== potD – Putrescine/cadaverine-binding protein, Pseudomonas aeruginosa ==

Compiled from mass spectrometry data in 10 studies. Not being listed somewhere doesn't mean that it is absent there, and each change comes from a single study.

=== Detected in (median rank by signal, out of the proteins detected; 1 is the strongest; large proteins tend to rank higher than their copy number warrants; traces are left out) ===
  cultured cells [rank 960 of 2900 (6 studies, 720 to 2900)]
  cultured cells (Pseudomonas aeruginosa with Pseudomonas phage WCHPA-P1) [rank 1100 of 3400 (1 study)]
  cultured cells (Pseudomonas aeruginosa with Pseudomonas phage phiKZ) [rank 1200 of 3000 (2 studies, 750 to 1600)]
  pellicle biofilm [rank 1300 of 1800 (1 study)]
  intracellular in epithelial cells (Pseudomonas aeruginosa with Homo sapiens) [rank 2800 of 4200 (1 study)]

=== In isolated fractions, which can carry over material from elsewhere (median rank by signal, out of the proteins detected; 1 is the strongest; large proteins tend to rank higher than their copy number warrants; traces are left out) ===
  cultured cells, soluble fraction [rank 370 of 2200 (1 study)]

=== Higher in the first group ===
  nutrient-replete growth vs 48 h nitrogen starvation, in Pseudomonas aeruginosa UCBPP-PA14 cells in MOPS minimal medium: 2.8x (n=4)

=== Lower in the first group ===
  10 µM D3 vs DMSO, in Pseudomonas aeruginosa PAO1 cells: 1.5x (n=4)